Title: PPP1R12A (Protein phosphatase 1 regulatory subunit), Canis lupus

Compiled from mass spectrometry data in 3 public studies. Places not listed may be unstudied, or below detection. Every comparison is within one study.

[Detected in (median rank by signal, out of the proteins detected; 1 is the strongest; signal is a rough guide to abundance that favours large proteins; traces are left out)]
- endothelial colony-forming cells; #1500 of 7200 (1 study)
- MDCK cells (Canis lupus familiaris with Influenza A virus); #940 of 1300 (1 study)

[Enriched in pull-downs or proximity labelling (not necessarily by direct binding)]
- streptavidin pull-downs from canine MDCK cells stably expressing OSBP-TurboID-HA vs streptavidin pull-downs from wild-type canine MDCK cells without TurboID | OSBP-TurboID vs wild-type cells without TurboID | quantified only in DMSO (n=3)